A0A0R0KF64 – Acyl-CoA oxidase in Glycine max

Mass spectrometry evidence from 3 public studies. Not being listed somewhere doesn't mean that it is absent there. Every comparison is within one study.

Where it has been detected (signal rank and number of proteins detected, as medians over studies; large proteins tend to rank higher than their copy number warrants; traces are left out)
- seed; #1100 of 3500 (1 study)
- alternative protein food; #1800 of 4300 (1 study)
- leaf; #3600 of 7200 (1 study)